**Drosophila melanogaster Fer2LCH Ferritin**

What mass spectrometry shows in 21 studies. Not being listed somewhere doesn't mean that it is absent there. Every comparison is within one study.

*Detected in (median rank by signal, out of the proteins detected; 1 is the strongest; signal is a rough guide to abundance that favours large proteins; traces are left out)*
- head | no. 50 of 5300 (3 studies, 3 to 88)
- testis | no. 100 of 5700 (1 study)
- whole body | no. 130 of 2500 (4 studies, 62 to 220)
- flight muscle | no. 250 of 2200 (1 study)
- embryo | no. 270 of 1600 (1 study)
- midgut | no. 280 of 1400 (3 studies, 150 to 500)
- preblastoderm embryo extract | no. 540 of 2500 (1 study)
- trachea | no. 330 of 700 (1 study)
- female reproductive tract | no. 690 of 1700 (1 study)
- larva | no. 1600 of 5100 (2 studies, 220 to 2900)
- prepupa | no. 2700 of 6900 (1 study)

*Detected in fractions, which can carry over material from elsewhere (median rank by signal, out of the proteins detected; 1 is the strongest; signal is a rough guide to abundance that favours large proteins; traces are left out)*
- brain, mitochondria | no. 240 of 2000 (1 study)

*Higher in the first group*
- heads of adult Drosophila melanogaster; lgl mutant vs wild type, at 18 h: 1.8-fold (n=3)
- indirect flight muscles of adult Drosophila melanogaster; salm knockdown vs wild type: 3.4-fold (n=2)
- whole third instar Drosophila melanogaster larvae; POLγ exonuclease-deficient mtDNA mutator vs tamas wild-type control: 1.6-fold (n=4)
- Drosophila melanogaster prepupae; Lsp2 knockdown vs control: 2-fold (n=6)

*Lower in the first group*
- dissected guts of adult male Drosophila melanogaster; P. entomophila infection (6 h) vs uninfected: 3.2-fold (n=5)
- dissected guts of adult male Drosophila melanogaster; P. entomophila infection (16 h) vs uninfected: 6.4-fold (n=5)
- dissected guts of adult female Drosophila melanogaster; P. entomophila infection (16 h) vs uninfected: 6.9-fold (n=5)
- midguts of w1118 Drosophila melanogaster animals; 0 h RPF vs -4 h RPF: 1.6-fold (n=4)

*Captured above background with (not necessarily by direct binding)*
- NeutrAvidin pull-downs of biotinylated proteins from fat body of Drosophila melanogaster larvae 6 h after wing imaginal disc ablation; Golgi Mgat2-TurboID vs cytosolic V5-TurboID labeling: 71-fold (n=3)
- NeutrAvidin pull-downs of biotinylated proteins from fat body of Drosophila melanogaster larvae 6 h after wing imaginal disc ablation; ER BirA*G3-ER vs cytosolic V5-TurboID labeling: 31-fold (n=3)
- NeutrAvidin pull-downs of biotinylated proteins from fat body of Drosophila melanogaster larvae 6 h after wing imaginal disc ablation; Golgi Mgat2-TurboID vs lacZ without TurboID: 140-fold (n=3)
- NeutrAvidin pull-downs of biotinylated proteins from fat body of Drosophila melanogaster larvae 0 h after wing imaginal disc ablation; Golgi Mgat2-TurboID vs cytosolic V5-TurboID labeling: 87-fold (n=3); this study has 4 more such comparisons
- biotinylated proteins pulled down from larval hemolymph of Drosophila melanogaster expressing a biotin ligase in the fat body; Golgi Mgat2-TurboID vs cytosolic V5-TurboID: 58-fold (n=3)
- biotinylated proteins pulled down from larval hemolymph of Drosophila melanogaster expressing a biotin ligase in the fat body; Golgi Mgat2-TurboID vs lacZ control without TurboID: quantified only in Golgi Mgat2-TurboID (n=3)
- biotinylated proteins pulled down from larval hemolymph of Drosophila melanogaster expressing a biotin ligase in the fat body; ER BirA*G3-ER vs lacZ control without TurboID: quantified only in ER BirA*G3 (n=3)

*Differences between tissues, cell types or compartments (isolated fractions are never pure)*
- Drosophila melanogaster; jump muscle vs flight muscle: 1.9-fold higher (n=2)